Proteins in sucrose-gradient fraction 4 of MNase-digested chromatin from Hmga2-knockout mouse embryonic fibroblasts (1 to 315 of 1893)

Native chromatin from SV40-immortalized Hmga2-knockout mouse embryonic fibroblasts was digested with micrococcal nuclease and sonicated. It was then fractionated on a 5–40% sucrose gradient, with fractions collected from the bottom. Fraction 4 overlaps the region where mono- and di-nucleosomes sediment. HMGA2 normally binds AT-rich DNA and remodels chromatin structure, and is lacking here.

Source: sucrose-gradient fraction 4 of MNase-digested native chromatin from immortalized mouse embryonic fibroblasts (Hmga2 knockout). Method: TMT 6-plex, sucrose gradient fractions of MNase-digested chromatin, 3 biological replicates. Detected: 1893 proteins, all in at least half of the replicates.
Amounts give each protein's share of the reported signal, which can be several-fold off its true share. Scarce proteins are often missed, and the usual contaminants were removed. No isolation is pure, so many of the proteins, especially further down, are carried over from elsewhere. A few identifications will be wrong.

symbol	protein	abundance (%)	known_location
Ahnak	AHNAK nucleoprotein	2.8	
Sptan1	Spectrin alpha chain, non-erythrocytic 1	1.6	cytoplasm and cytoskeleton
Sptbn1	Spectrin beta chain, non-erythrocytic 1	1.6	cytoplasm and cytoskeleton
Plec	Plectin	1.5	cytoplasm and cytoskeleton
Vim	Vimentin	1.3	cytoplasm and cytoskeleton
Flna	Filamin-A	1.3	cytoplasm and cell cortex
H2bc12/H2bc7/H2bc3/…	Histone H2B type 1-K	1	nucleus and chromosome
Mybbp1a	Myb-binding protein 1A	1	nucleus and nucleolus
H4c1	Histone H4	0.89	nucleus and chromosome
Hist1h2af/Hist1h2ap/Hist1h2ao/…	Histone H2A type 1-F	0.84	nucleus and chromosome
H3c2	Histone H3.2	0.81	nucleus and chromosome
Dnmt1	DNA (cytosine-5)-methyltransferase	0.65	
Msn	Moesin	0.63	cell membrane and cytoplasm
Eef1a1	Elongation factor 1-alpha 1	0.58	cytoplasm and nucleus
Psip1	PC4 and SFRS1-interacting protein	0.55	nucleus
Tln1	Talin-1	0.52	cell projection and ruffle membrane
Ncl	Nucleolin	0.51	nucleus and nucleolus
Chd4	Chromodomain-helicase-DNA-binding protein 4	0.5	nucleus and cytoplasm
Hnrnpu	Heterogeneous nuclear ribonucleoprotein U	0.44	nucleus and chromosome
Vars1	Valine--tRNA ligase	0.44	
Macroh2a1	Core histone macro-H2A.1	0.43	nucleus and chromosome
Iqgap1	Ras GTPase-activating-like protein IQGAP1	0.42	cell membrane and nucleus
Cand1	Cullin-associated NEDD8-dissociated protein 1	0.42	cytoplasm and nucleus
Map1b	Microtubule-associated protein 1B	0.41	cytoplasm and cytoskeleton
Hnrnpa3	Heterogeneous nuclear ribonucleoprotein A3	0.41	nucleus
Hnrnpl	Heterogeneous nuclear ribonucleoprotein L	0.41	nucleus and nucleoplasm
Rcc2	Protein RCC2	0.4	nucleus and nucleolus
Eif2s3x/Eif2s3y	Eukaryotic translation initiation factor 2 subunit 3, X-linked	0.4	cytoplasm and cytosol
Ddx5	Probable ATP-dependent RNA helicase DDX5	0.38	nucleus and nucleolus
Hnrnpa2b1	Heterogeneous nuclear ribonucleoproteins A2/B1	0.38	nucleus and nucleoplasm
Snd1	Staphylococcal nuclease domain-containing protein 1	0.37	cytoplasm and nucleus
Hspa5	Endoplasmic reticulum chaperone BiP	0.36	endoplasmic reticulum and melanosome
Glud1	Glutamate dehydrogenase 1, mitochondrial	0.35	mitochondrion and endoplasmic reticulum
P4hb	Protein disulfide-isomerase	0.35	endoplasmic reticulum and melanosome
Eif2s2	Eukaryotic translation initiation factor 2 subunit 2	0.35	cytoplasm and cytosol
Shmt2	Serine hydroxymethyltransferase, mitochondrial	0.34	mitochondrion and cytoplasm
Pabpc1	Polyadenylate-binding protein 1	0.34	cytoplasm and stress granule
Smc1a	Structural maintenance of chromosomes protein 1A	0.33	nucleus and chromosome
Lrp1	Prolow-density lipoprotein receptor-related protein 1	0.33	cell membrane and membrane
Ncapd2	Condensin complex subunit 1	0.33	nucleus and cytoplasm
Syncrip	Heterogeneous nuclear ribonucleoprotein Q	0.32	nucleus and nucleoplasm
Npm1	Nucleophosmin	0.32	nucleus and nucleolus
Rcc1	Regulator of chromosome condensation	0.32	nucleus and chromosome
Ppib	Peptidyl-prolyl cis-trans isomerase B	0.32	endoplasmic reticulum and melanosome
Hnrnpa1	Heterogeneous nuclear ribonucleoprotein A1	0.31	nucleus and cytoplasm
Eef1g	Elongation factor 1-gamma	0.31	
Serbp1	SERPINE1 mRNA-binding protein 1	0.31	cytoplasm and nucleus
Hnrnpr	Heterogeneous nuclear ribonucleoprotein Q	0.31	
Cct3	T-complex protein 1 subunit gamma	0.31	cytoplasm
Septin7	Septin	0.3	
Actg1	Actin, cytoplasmic 2	0.3	cytoplasm and cytoskeleton
Actr3	Actin-related protein 3	0.3	cytoplasm and cytoskeleton
Tcp1	T-complex protein 1 subunit alpha	0.3	cytoplasm and cytosol
Dhx9	ATP-dependent RNA helicase A	0.3	nucleus and nucleoplasm
Parp1	Poly [ADP-ribose] polymerase	0.29	
P4ha1	Prolyl 4-hydroxylase subunit alpha-1	0.29	endoplasmic reticulum
Flnb	Filamin-B	0.29	cytoplasm and cell cortex
Top1	DNA topoisomerase 1	0.28	nucleus and nucleolus
Smarcc1	SWI/SNF complex subunit SMARCC1	0.28	nucleus and cytoplasm
Cct6a	T-complex protein 1 subunit zeta	0.28	cytoplasm
Septin9	Septin-9	0.27	cytoplasm and cytoskeleton
Septin2	Septin-2	0.27	cytoplasm and cytoskeleton
Eif2s1	Eukaryotic translation initiation factor 2 subunit 1	0.27	cytoplasm and stress granule
Smc3	Structural maintenance of chromosomes protein 3	0.27	nucleus and chromosome
H1f3	H15 domain-containing protein	0.26	
Rps3	Small ribosomal subunit protein uS3	0.26	cytoplasm and nucleus
Septin11	Septin-11	0.26	cytoplasm and cytoskeleton
Smc2	Structural maintenance of chromosomes protein 2	0.25	nucleus and cytoplasm
Col5a1	Collagen alpha-1(V) chain	0.25	secreted and extracellular space
Hspa8	Heat shock cognate 71 kDa protein	0.25	cytoplasm and melanosome
Tfrc	Transferrin receptor protein 1	0.25	cell membrane and melanosome
Eef1d	Elongation factor 1-delta	0.25	
Map4	Microtubule-associated protein 4	0.25	cytoplasm and cytoskeleton
Macroh2a2	Core histone macro-H2A.2	0.25	nucleus and chromosome
Ddx21	Nucleolar RNA helicase 2	0.24	nucleus and nucleolus
Snrnp70	U1 small nuclear ribonucleoprotein 70 kDa	0.24	nucleus and nucleoplasm
Rpl5	Large ribosomal subunit protein uL18	0.24	cytoplasm and nucleus
Myh9	Myosin-9	0.24	cytoplasm and cytoskeleton
Ptbp1	Polypyrimidine tract-binding protein 1	0.23	nucleus
Ckap5	Cytoskeleton-associated protein 5	0.23	cytoplasm and cytoskeleton
Ssrp1	FACT complex subunit SSRP1	0.23	nucleus and chromosome
Srrm2	Serine/arginine repetitive matrix protein 2	0.23	nucleus
Nckap1	Nck-associated protein 1	0.23	cell membrane and cell projection
Col1a2	Collagen alpha-2(I) chain	0.23	secreted and extracellular space
Hnrnpd	Heterogeneous nuclear ribonucleoprotein D0	0.23	nucleus and cytoplasm
Arpc2	Actin-related protein 2/3 complex subunit 2	0.22	cytoplasm and cytoskeleton
Ilf3	Interleukin enhancer-binding factor 3	0.22	nucleus and nucleolus
Supt16h	FACT complex subunit SPT16	0.22	nucleus and chromosome
Trim28	Transcription intermediary factor 1-beta	0.22	nucleus
Myof	Myoferlin	0.22	cell membrane and nucleus
Ccar1	Cell division cycle and apoptosis regulator protein 1	0.22	cytoplasm and perinuclear region
Cct4	T-complex protein 1 subunit delta	0.22	cytoplasm and melanosome
Hnrnpk	Heterogeneous nuclear ribonucleoprotein K	0.21	cytoplasm and nucleus
Uhrf1	E3 ubiquitin-protein ligase UHRF1	0.21	nucleus
Snrpd2	Small nuclear ribonucleoprotein Sm D2	0.21	cytoplasm and cytosol
H2az2/H2az1	Histone H2A.V	0.21	nucleus and chromosome
Cct7	T-complex protein 1 subunit eta	0.21	cytoplasm
Kpnb1	Importin subunit beta-1	0.2	cytoplasm and nucleus
Hnrnpul2	Heterogeneous nuclear ribonucleoprotein U-like protein 2	0.2	nucleus
Eif4g1	Eukaryotic translation initiation factor 4 gamma 1	0.2	cytoplasm and nucleus
Hmgb2	High mobility group protein B2	0.2	nucleus and chromosome
Arpc1b	Actin-related protein 2/3 complex subunit 1B	0.2	cytoplasm and cytoskeleton
Smarcc2	SWI/SNF complex subunit SMARCC2	0.2	nucleus
Lmna	Prelamin-A/C	0.2	nucleus and nucleoplasm
Fus	RNA-binding protein FUS	0.2	nucleus
Hnrnpm	Heterogeneous nuclear ribonucleoprotein M	0.2	nucleus
Mthfd1l	Monofunctional C1-tetrahydrofolate synthase, mitochondrial	0.2	mitochondrion
Hnrnpab	Heterogeneous nuclear ribonucleoprotein A/B	0.19	nucleus and cytoplasm
Anxa2	Annexin A2	0.19	secreted and extracellular space
Hdgf	Hepatoma-derived growth factor	0.19	nucleus and cytoplasm
Pa2g4	Proliferation-associated protein 2G4	0.19	cytoplasm and nucleus
Cyfip1	Cytoplasmic FMR1-interacting protein 1	0.19	cytoplasm and perinuclear region
Kpna2	Importin subunit alpha-1	0.19	cytoplasm and nucleus
Kif21b	Kinesin-like protein KIF21B	0.19	cytoplasm and cytoskeleton
Eef2	Elongation factor 2	0.19	cytoplasm and nucleus
Me1	NADP-dependent malic enzyme	0.19	cytoplasm
Mta2	Metastasis-associated protein MTA2	0.19	nucleus
Vrk1	Serine/threonine-protein kinase VRK1	0.19	nucleus and cytoplasm
Ctnna1	Catenin alpha-1	0.18	cytoplasm and cytoskeleton
Ahnak2		0.18	
Usp48	Ubiquitin carboxyl-terminal hydrolase 48	0.18	cytoplasm and nucleus
Rps3a	Small ribosomal subunit protein eS1	0.18	cytoplasm and nucleus
Ran	GTP-binding nuclear protein Ran	0.18	nucleus and cytoplasm
Cct5	T-complex protein 1 subunit epsilon	0.18	cytoplasm and cytoskeleton
Eif5b	Eukaryotic translation initiation factor 5B	0.18	cytoplasm
Eif4a3	Eukaryotic initiation factor 4A-III	0.18	nucleus and cytoplasm
Hells	Lymphocyte-specific helicase	0.18	nucleus
Snrpa	U1 small nuclear ribonucleoprotein A	0.17	nucleus
Eef1b	Elongation factor 1-beta	0.17	
Samhd1	Deoxynucleoside triphosphate triphosphohydrolase SAMHD1	0.17	nucleus and chromosome
Pnkp	Bifunctional polynucleotide phosphatase/kinase	0.17	nucleus
Smc4	Structural maintenance of chromosomes protein 4	0.17	nucleus and cytoplasm
Hnrnpa0	Heterogeneous nuclear ribonucleoprotein A0	0.17	nucleus
Tars1	Threonine--tRNA ligase 1, cytoplasmic	0.17	cytoplasm
Hcfc1	Host cell factor 1	0.17	nucleus and cytoplasm
Actr2	Actin-related protein 2	0.17	cytoplasm and cytoskeleton
Anxa6	Annexin A6	0.17	cytoplasm and melanosome
Atp5f1b	ATP synthase F(1) complex catalytic subunit beta, mitochondrial	0.16	mitochondrion
Prpf19	Pre-mRNA-processing factor 19	0.16	nucleus and nucleoplasm
Tcerg1	Transcription elongation regulator 1	0.16	nucleus
Cs	Citrate synthase, mitochondrial	0.16	mitochondrion
Anxa5	Annexin A5	0.16	
Plcb3	1-phosphatidylinositol 4,5-bisphosphate phosphodiesterase beta-3	0.16	cytoplasm and membrane
Pitrm1	Presequence protease, mitochondrial	0.16	mitochondrion
Fen1	Flap endonuclease 1	0.16	nucleus and nucleolus
Cavin1	Caveolae-associated protein 1	0.16	membrane and caveola
Rps7	Small ribosomal subunit protein eS7	0.16	cytoplasm and cytoskeleton
Cald1	Caldesmon 1	0.16	
Puf60	Poly(U)-binding-splicing factor PUF60	0.16	nucleus
Ncaph	Condensin complex subunit 2	0.16	nucleus and cytoplasm
Smarce1	SWI/SNF-related matrix-associated actin-dependent regulator of chromatin subfamily E member 1	0.16	nucleus
Apex1	DNA repair nuclease/redox regulator APEX1	0.15	nucleus and nucleolus
Ncapg	Non-SMC condensin I complex, subunit G	0.15	
Nono	Non-POU domain-containing octamer-binding protein	0.15	nucleus and nucleolus
Acat1	Acetyl-CoA acetyltransferase, mitochondrial	0.15	mitochondrion
Col12a1	Collagen alpha-1(XII) chain	0.15	secreted and extracellular space
Rbbp7	Histone-binding protein RBBP7	0.15	nucleus
Mdc1	Mediator of DNA damage checkpoint protein 1	0.15	nucleus and chromosome
Anln	Anillin	0.15	nucleus and cytoplasm
Hmga1	High mobility group protein HMG-I/HMG-Y	0.15	nucleus and chromosome
H1-5	Histone H1.5	0.15	nucleus and chromosome
Map1s	Microtubule-associated protein 1S	0.15	nucleus and cytoplasm
Caprin1	Caprin-1	0.15	cytoplasm and cytoplasmic ribonucleoprotein granule
Cct8	T-complex protein 1 subunit theta	0.15	cytoplasm and cytoskeleton
Col5a2	Collagen alpha-2(V) chain	0.15	secreted and extracellular space
Xrn2	5'-3' exoribonuclease 2	0.15	nucleus and nucleolus
Prpf8	Pre-mRNA-processing-splicing factor 8	0.14	nucleus
Aldoa	Fructose-bisphosphate aldolase A	0.14	cytoplasm and myofibril
Cul3	Cullin-3	0.14	nucleus and Golgi
Sarnp	SAP domain-containing ribonucleoprotein	0.14	nucleus
Mcm3	DNA replication licensing factor MCM3	0.14	nucleus and chromosome
Nop56	Nucleolar protein 56	0.14	nucleus and nucleolus
Mcm5	DNA replication licensing factor MCM5	0.14	nucleus and chromosome
Tpx2	Targeting protein for Xklp2	0.14	nucleus and cytoplasm
Atp1a1	Sodium/potassium-transporting ATPase subunit alpha-1	0.14	cell membrane and basolateral cell membrane
Rpl27	Large ribosomal subunit protein eL27	0.14	cytoplasm and cytosol
Acin1	Apoptotic chromatin condensation inducer in the nucleus	0.14	nucleus and nucleoplasm
Serpinh1	Serpin H1	0.14	endoplasmic reticulum
Hnrnpc	Heterogeneous nuclear ribonucleoproteins C1/C2	0.14	nucleus
Hdlbp	Vigilin	0.14	cytoplasm and nucleus
Tardbp	TAR DNA-binding protein 43	0.14	nucleus and cytoplasm
Baz1b	Tyrosine-protein kinase BAZ1B	0.14	nucleus
Brd4	Bromodomain-containing protein 4	0.14	nucleus and chromosome
Canx	Calnexin	0.13	endoplasmic reticulum and mitochondrion
Sfpq	Splicing factor, proline- and glutamine-rich	0.13	nucleus and cytoplasm
Prpf40a	Pre-mRNA-processing factor 40 homolog A	0.13	nucleus
Smarca5	SWI/SNF-related matrix-associated actin-dependent regulator of chromatin subfamily A member 5	0.13	nucleus and chromosome
Slc25a5	ADP/ATP translocase 2	0.13	mitochondrion and membrane
Tra2b	Transformer-2 protein homolog beta	0.13	nucleus
Ddx17	Probable ATP-dependent RNA helicase DDX17	0.13	nucleus and nucleolus
Tmpo	Lamina-associated polypeptide 2, isoforms alpha/zeta	0.13	nucleus and chromosome
Hsd17b4	Peroxisomal multifunctional enzyme type 2	0.13	peroxisome
Nup205	Nucleoporin 205	0.13	
Atp5f1a	ATP synthase F(1) complex subunit alpha, mitochondrial	0.13	mitochondrion and cell membrane
Cct2	T-complex protein 1 subunit beta	0.13	cytoplasm
U2af2	Splicing factor U2AF 65 kDa subunit	0.12	nucleus
Rbm25	RNA-binding protein 25	0.12	nucleus and cytoplasm
Zfr	Zinc finger RNA-binding protein	0.12	nucleus and cytoplasm
Rdx	Radixin	0.12	cell membrane and cytoplasm
Mcm4	DNA replication licensing factor MCM4	0.12	nucleus and chromosome
Mtrex	Exosome RNA helicase MTR4	0.12	nucleus and nucleoplasm
Thrap3	Thyroid hormone receptor-associated protein 3	0.12	nucleus and nucleoplasm
Prmt1	Protein arginine N-methyltransferase 1	0.12	nucleus and nucleoplasm
Lig3	DNA ligase 3	0.12	nucleus
Ap2a2	AP-2 complex subunit alpha-2	0.12	cell membrane and membrane
Nop58	Nucleolar protein 58	0.12	nucleus and nucleolus
Arpc5	Actin-related protein 2/3 complex subunit 5	0.12	cytoplasm and cytoskeleton
Rps2	Small ribosomal subunit protein uS5	0.12	cytoplasm and nucleus
Hspa9	Stress-70 protein, mitochondrial	0.12	mitochondrion and nucleus
Nup93	Nuclear pore complex protein Nup93	0.12	nucleus and nuclear pore complex
Snrnp200	U5 small nuclear ribonucleoprotein 200 kDa helicase	0.12	nucleus
Vdac1	Non-selective voltage-gated ion channel VDAC1	0.12	mitochondrion and cell membrane
Etf1	Eukaryotic peptide chain release factor subunit 1	0.12	cytoplasm
Snx9	Sorting nexin-9	0.12	cytoplasmic vesicle membrane and cell membrane
Ap2b1	AP-2 complex subunit beta	0.12	cell membrane and membrane
Cltc	Clathrin heavy chain 1	0.11	cytoplasmic vesicle membrane and membrane
Acaa2	3-ketoacyl-CoA thiolase, mitochondrial	0.11	mitochondrion
Alyref/Alyref2	THO complex subunit 4	0.11	nucleus and cytoplasm
Pycr2	Pyrroline-5-carboxylate reductase 2	0.11	cytoplasm and mitochondrion
Ilf2	Interleukin enhancer-binding factor 2	0.11	nucleus and nucleolus
Cavin2	Caveolae-associated protein 2	0.11	cytoplasm and cytosol
Rps5	Small ribosomal subunit protein uS7	0.11	cytoplasm and nucleus
Ddx39a	ATP-dependent RNA helicase DDX39A	0.11	nucleus and cytoplasm
Rsl1d1	Ribosomal L1 domain-containing protein 1	0.11	nucleus and nucleolus
Cdc5l	Cell division cycle 5-like protein	0.11	nucleus and cytoplasm
Fam111a	Serine protease FAM111A	0.11	nucleus and chromosome
Naa25	N-alpha-acetyltransferase 25, NatB auxiliary subunit	0.11	cytoplasm
Drg1	Developmentally-regulated GTP-binding protein 1	0.11	nucleus and cytoplasm
Ddx6	Probable ATP-dependent RNA helicase DDX6	0.11	cytoplasm and p-body
Mcm6	DNA replication licensing factor MCM6	0.11	nucleus and chromosome
Tuba1a/Tuba3a	Tubulin alpha-1A chain	0.11	cytoplasm and cytoskeleton
Anxa3	Annexin A3	0.11	
Arpc3	Actin-related protein 2/3 complex subunit 3	0.11	cytoplasm and cytoskeleton
Acot9	Acyl-coenzyme A thioesterase 9, mitochondrial	0.11	mitochondrion
Api5	Apoptosis inhibitor 5	0.11	nucleus and cytoplasm
Igf2bp1	Insulin-like growth factor 2 mRNA-binding protein 1	0.1	nucleus and cytoplasm
Aldh2	Aldehyde dehydrogenase, mitochondrial	0.1	mitochondrion
Kdm2a	Lysine-specific demethylase 2A	0.1	nucleus and nucleoplasm
Tpr	Nucleoprotein TPR	0.1	
Ssb	Lupus La protein homolog	0.1	nucleus
Pacsin2	Protein kinase C and casein kinase substrate in neurons protein 2	0.1	cytoplasm and cytoskeleton
Lig1	DNA ligase 1	0.1	nucleus
Ctdspl2	CTD small phosphatase-like protein 2	0.1	
Mki67	Proliferation marker protein Ki-67	0.1	chromosome and nucleus
Rtcb	RNA-splicing ligase RtcB homolog	0.1	nucleus and cytoplasm
Wasf2	Actin-binding protein WASF2	0.098	cytoplasm and cytoskeleton
Rpl12	Large ribosomal subunit protein uL11	0.097	cytoplasm
Hnrnph1	Heterogeneous nuclear ribonucleoprotein H	0.096	nucleus and nucleoplasm
Smarcb1	SWI/SNF-related matrix-associated actin-dependent regulator of chromatin subfamily B member 1	0.096	nucleus
H1-1	Histone H1.1	0.096	nucleus and chromosome
Acly	ATP-citrate synthase	0.096	cytoplasm and cytosol
Lmnb1	Lamin-B1	0.096	nucleus
Numa1	Nuclear mitotic apparatus protein 1	0.096	nucleus and nucleoplasm
Ruvbl2	RuvB-like 2	0.095	nucleus and nucleoplasm
Ezr	Ezrin	0.095	apical cell membrane and cell projection
Anxa1	Annexin A1	0.095	nucleus and cytoplasm
Mdh2	Malate dehydrogenase, mitochondrial	0.095	mitochondrion
Rps19	Small ribosomal subunit protein eS19	0.092	cytoplasm and nucleus
Rps27a	Ubiquitin-ribosomal protein eS31 fusion protein	0.092	cytoplasm and nucleus
Pola1	DNA polymerase alpha catalytic subunit	0.092	nucleus and cytoplasm
Hist2h2aa1/H2ac20	Histone H2A type 2-A	0.091	nucleus and chromosome
G3bp1	Ras GTPase-activating protein-binding protein 1	0.091	cytoplasm and cytosol
Kdm1a	Lysine-specific histone demethylase 1A	0.091	nucleus and chromosome
Rpl3	Large ribosomal subunit protein uL3	0.091	nucleus and nucleolus
Ubap2l	Ubiquitin-associated protein 2-like	0.091	nucleus and chromosome
Smu1	WD40 repeat-containing protein SMU1	0.091	cytoplasm and nucleus
Plod3	Multifunctional procollagen lysine hydroxylase and glycosyltransferase LH3	0.09	rough endoplasmic reticulum and endoplasmic reticulum
Sh3bp1	SH3 domain-binding protein 1	0.09	cell projection and cell junction
Slc25a3	Solute carrier family 25 member 3	0.09	mitochondrion
Raly	RNA-binding protein Raly	0.09	nucleus
Rock2	Rho-associated protein kinase 2	0.089	cytoplasm and cell membrane
Hnrnpdl	Heterogeneous nuclear ribonucleoprotein D-like	0.089	
Usp7	Ubiquitin carboxyl-terminal hydrolase 7	0.089	nucleus and cytoplasm
Chd8	Chromodomain-helicase-DNA-binding protein 8	0.088	nucleus
Srrt	Serrate RNA effector molecule homolog	0.088	nucleus and nucleoplasm
Sh3pxd2b	SH3 and PX domain-containing protein 2B	0.088	cytoplasm and cell projection
Cpsf6	Cleavage and polyadenylation specificity factor subunit 6	0.088	nucleus and nucleoplasm
Bclaf1	Bcl-2-associated transcription factor 1	0.088	cytoplasm and nucleus
Rplp0	Large ribosomal subunit protein uL10	0.088	nucleus and cytoplasm
Snrpb/Snrpn	Small nuclear ribonucleoprotein-associated protein B	0.087	cytoplasm and cytosol
Vdac2	Non-selective voltage-gated ion channel VDAC2	0.086	mitochondrion and membrane
Thbs1	Thrombospondin-1	0.086	secreted and cell surface
Rps11	Small ribosomal subunit protein uS17	0.086	cytoplasm and nucleus
Gapdh	Glyceraldehyde-3-phosphate dehydrogenase	0.085	cytoplasm and cytosol
Khdrbs1	KH domain-containing, RNA-binding, signal transduction-associated protein 1	0.085	nucleus and cytoplasm
Stag2	Cohesin subunit SA	0.085	
Cstf3	Cleavage stimulation factor subunit 3	0.085	nucleus
Mcm2	DNA replication licensing factor MCM2	0.084	nucleus and chromosome
Dlgap5	Disks large-associated protein 5	0.083	nucleus and cytoplasm
Eftud2	116 kDa U5 small nuclear ribonucleoprotein component	0.083	nucleus
Mrto4	mRNA turnover protein 4 homolog	0.082	nucleus and nucleolus
Cbx5	Chromobox protein homolog 5	0.082	nucleus and chromosome
Hsp90ab1	Heat shock protein HSP 90-beta	0.082	cytoplasm and melanosome
Rpl11	Large ribosomal subunit protein uL5	0.081	nucleus and nucleolus
Rrbp1	Ribosome-binding protein 1	0.081	endoplasmic reticulum
Farsa	Phenylalanine--tRNA ligase alpha subunit	0.081	cytoplasm
Pum3	Pumilio homolog 3	0.081	nucleus and nucleolus
Hdac2	Histone deacetylase 2	0.081	nucleus and cytoplasm
Mthfd1	C-1-tetrahydrofolate synthase, cytoplasmic	0.081	cytoplasm
Pdia5	Protein disulfide-isomerase A5	0.08	endoplasmic reticulum
Itgb1	Integrin beta-1	0.08	cell membrane and cell projection
Naa15	N-alpha-acetyltransferase 15, NatA auxiliary subunit	0.08	cytoplasm and nucleus
Nxf1	Nuclear RNA export factor 1	0.08	nucleus and nucleoplasm
Ppp1r10	Serine/threonine-protein phosphatase 1 regulatory subunit 10	0.08	nucleus and chromosome
Tubb4b/Tubb4a	Tubulin beta-4B chain	0.08	cytoplasm and cytoskeleton
Eps8	Epidermal growth factor receptor kinase substrate 8	0.079	cytoplasm and cell cortex
Vcp	Transitional endoplasmic reticulum ATPase	0.079	cytoplasm and cytosol
Colgalt1	Procollagen galactosyltransferase 1	0.078	endoplasmic reticulum
Ppp1ca	Serine/threonine-protein phosphatase PP1-alpha catalytic subunit	0.078	cytoplasm and nucleus
Cstf2	Cleavage stimulation factor subunit 2	0.078	nucleus
Rpl23a	Large ribosomal subunit protein uL23	0.077	cytoplasm and nucleus
Usp39	Ubiquitin carboxyl-terminal hydrolase 39	0.077	nucleus
Ruvbl1	RuvB-like 1	0.077	nucleus and nucleoplasm
Rpl10a	Large ribosomal subunit protein uL1	0.076	cytoplasm
Rbm39	RNA-binding protein 39	0.076	nucleus

All four core histones are among the most abundant proteins, along with the variant macroH2A.1 and chromatin-associated Dnmt1, Mybbp1a and Rcc1. Large cytoskeletal proteins (Ahnak, spectrins, plectin, filamin A, vimentin) are at least as prominent. The preparation therefore carries substantial non-chromatin material.